Co-chaperonin GroES (groES), Zymomonas mobilis [P48229]

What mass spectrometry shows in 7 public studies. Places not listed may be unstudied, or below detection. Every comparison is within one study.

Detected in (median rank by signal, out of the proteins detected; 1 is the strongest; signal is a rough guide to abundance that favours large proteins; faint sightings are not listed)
- cultured cells [#64 of 1500 (7 studies, 31 to 120)]

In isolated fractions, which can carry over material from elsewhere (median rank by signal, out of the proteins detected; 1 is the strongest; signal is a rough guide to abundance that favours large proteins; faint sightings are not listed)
- cultured cells, culture medium [#48 of 1200 (1 study)]

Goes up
- 0.1 M isobutanol vs untreated minimal medium [Zymomonas mobilis ZM4 cultures grown anaerobically]: 1.6-fold (n=4)
- 0.15 M isobutanol vs untreated minimal medium [Zymomonas mobilis ZM4 cultures grown anaerobically]: 2.8-fold (n=4)